Casein kinase II subunit beta (kin-10) in Caenorhabditis elegans

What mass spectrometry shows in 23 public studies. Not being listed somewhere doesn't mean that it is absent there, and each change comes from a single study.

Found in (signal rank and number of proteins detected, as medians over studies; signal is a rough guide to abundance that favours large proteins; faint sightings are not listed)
whole body  no. 1200 of 5100 (7 studies, 840 to 1800)
embryo  no. 810 of 1900 (1 study)
L4 larva  no. 1500 of 6000 (1 study)
whole organism  no. 1500 of 4800 (4 studies, 920 to 2200)
whole animal  no. 1500 of 4700 (4 studies, 1200 to 1900)
whole worm  no. 880 of 1400 (1 study)
gonad  no. 1200 of 2500 (1 study)
larva  no. 1400 of 3300 (1 study)
dauer larva  no. 1400 of 3100 (1 study)
young adult  no. 1800 of 5200 (2 studies, 1400 to 2200)
adult worm  no. 1300 of 2100 (1 study)
intestine  no. 1400 of 2100 (1 study)

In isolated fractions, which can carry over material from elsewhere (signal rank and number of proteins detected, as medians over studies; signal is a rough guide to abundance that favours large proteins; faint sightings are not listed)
L4 larva, mitochondria  no. 1300 of 5900 (1 study)

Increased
single whole adult Caenorhabditis elegans worms; adult day 10 vs adult day 1: 1.8-fold (n=10)
single whole adult Caenorhabditis elegans worms; adult day 5 vs adult day 1: 2.1-fold (n=11)
whole adult C. elegans worms; daf-2(e1370) vs wild type, both at day 15 of adulthood: 1.6-fold (n=4)

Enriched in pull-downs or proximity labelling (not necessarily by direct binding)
immunoprecipitates from embryonic extract of Caenorhabditis elegans expressing GFP-tagged SNA-1; GFP-SNA-1 anti-GFP pull-down vs control beads: quantified only in SNA-1 pull-down (n=3)
anti-GFP pull-downs from embryo extracts of C. elegans expressing SNA-2::GFP and auxin-degron-tagged SNA-3; SNA-2::GFP pull-down vs control beads, DMSO-treated embryos: quantified only in DMSO GFP IP (n=3)
anti-GFP pull-downs from embryo extracts of C. elegans expressing SNA-2::GFP and auxin-degron-tagged SNA-3; SNA-2::GFP pull-down vs control beads, 5-Ph-IAA-AM-treated embryos: quantified only in auxin GFP IP (n=3)

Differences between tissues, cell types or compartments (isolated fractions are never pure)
Caenorhabditis elegans; gonad vs intestine: 3.5-fold higher (n=3)